# RABGGTB (Geranylgeranyl transferase type-2 subunit beta) in Gallus gallus

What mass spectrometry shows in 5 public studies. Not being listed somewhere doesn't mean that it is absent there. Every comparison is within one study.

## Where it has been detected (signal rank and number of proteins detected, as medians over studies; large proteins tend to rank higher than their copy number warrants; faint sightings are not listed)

- brain; #2300 of 6300 (1 study)
- DT40 cells; #2200 of 5100 (2 studies, 1800 to 2600)
- midbrain; #3700 of 5800 (1 study)
- chondrogenic micromass culture; #4200 of 5900 (1 study)